Chlorocebus sabaeus ROCK1 (Rho-associated protein kinase)

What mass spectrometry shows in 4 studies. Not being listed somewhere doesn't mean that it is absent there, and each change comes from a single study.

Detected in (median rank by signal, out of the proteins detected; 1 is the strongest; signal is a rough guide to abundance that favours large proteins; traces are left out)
• Vero E6 cells [rank 1800 of 5100 (2 studies, 1200 to 2500)]
• Vero E6 cells (Chlorocebus sabaeus with Severe acute respiratory syndrome coronavirus 2) [rank 2200 of 4400 (3 studies, 1500 to 2500)]
• COS-7 cells [rank 4000 of 7900 (1 study)]